## TGGT1_209600, Uncharacterized protein in Toxoplasma gondii

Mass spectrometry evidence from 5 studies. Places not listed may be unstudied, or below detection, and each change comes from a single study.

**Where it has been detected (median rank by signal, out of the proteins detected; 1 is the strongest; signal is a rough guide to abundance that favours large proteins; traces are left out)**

  tachyzoites	#240 of 4400 (3 studies, 170 to 590)
  cultured cells	#240 of 2600 (1 study)

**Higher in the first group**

  cultured human cells; Toxoplasma gondii infection vs uninfected: quantified only in infected (n=6)